# PC O-46:7

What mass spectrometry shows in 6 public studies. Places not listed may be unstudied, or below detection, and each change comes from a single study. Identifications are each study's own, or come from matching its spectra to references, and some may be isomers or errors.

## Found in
- blood plasma (Mus musculus); 2 studies
- blood (Homo sapiens); 1 study
- HT-1080 cells (Homo sapiens); 1 study
- small intestine (Mus musculus); 1 study

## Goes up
- ventricles of approximately 20-week-old female FVB/N mice; dnPI3K transgene (heterozygous) vs non-transgenic, females: 1.6x (n=10)

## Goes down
- ventricles of approximately 20-week-old female FVB/N mice; caPI3K transgene (homozygous) vs non-transgenic, females: 2x (n=12)
- ventricles of approximately 20-week-old female FVB/N mice; caPI3K transgene (heterozygous) vs non-transgenic, females: 1.7x (n=9)